## LOX – Lysyl oxidase homolog, Sus scrofa [F1RLC4]

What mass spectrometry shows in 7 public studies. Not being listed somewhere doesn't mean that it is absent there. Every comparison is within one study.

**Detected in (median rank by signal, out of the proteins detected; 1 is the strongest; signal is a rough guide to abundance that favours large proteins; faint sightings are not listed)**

• artery | #190 of 2100 (1 study)
• IPEC-J2 cells | #290 of 2000 (1 study)
• articular cartilage | #280 of 520 (1 study)
• IPEC-J2 cells (Sus scrofa with Salmonella enterica) | #660 of 2100 (1 study)
• cerebrospinal fluid | #500 of 740 (1 study)
• breast | #950 of 2200 (1 study)
• longissimus dorsi muscle | #2500 of 5100 (1 study)
• anterior pituitary cells | #3300 of 6400 (1 study)

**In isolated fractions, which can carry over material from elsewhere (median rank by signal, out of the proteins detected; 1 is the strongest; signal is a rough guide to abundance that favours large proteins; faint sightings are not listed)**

• breast, decellularized extracellular matrix | #60 of 1300 (1 study)
• artery, decellularized extracellular matrix | #110 of 2400 (1 study)
• blood plasma, depleted of abundant proteins | #310 of 1100 (1 study)

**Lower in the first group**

• longissimus dorsi muscle of small-body Lijiang pigs; 6 months vs 0 months old, small-body Lijiang pigs: 2.5-fold (n=3)